# At1g24735 S-adenosyl-L-methionine-dependent methyltransferases superfamily protein, Arabidopsis thaliana

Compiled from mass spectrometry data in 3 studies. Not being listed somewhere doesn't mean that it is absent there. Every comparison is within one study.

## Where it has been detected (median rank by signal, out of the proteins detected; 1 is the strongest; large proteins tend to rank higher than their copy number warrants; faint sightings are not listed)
- seed; rank 540 of 4600 (2 studies, 500 to 590)

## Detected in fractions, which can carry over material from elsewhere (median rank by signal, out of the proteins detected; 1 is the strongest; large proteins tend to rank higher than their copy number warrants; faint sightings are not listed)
- seed, polysomes; rank 590 of 5300 (1 study)
- seed, monosomes; rank 1100 of 6300 (1 study)

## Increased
- seeds of Arabidopsis thaliana accession Cvi-0 vs seeds of Arabidopsis thaliana accession Col-0; Cvi-0 vs Col-0, imbibed seeds, monosomal fraction: 3x (n=3)

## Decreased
- seeds of Arabidopsis thaliana accession Col-0; imbibed (48 h) vs freshly harvested seeds, polysomal fraction: 8.4x (n=3)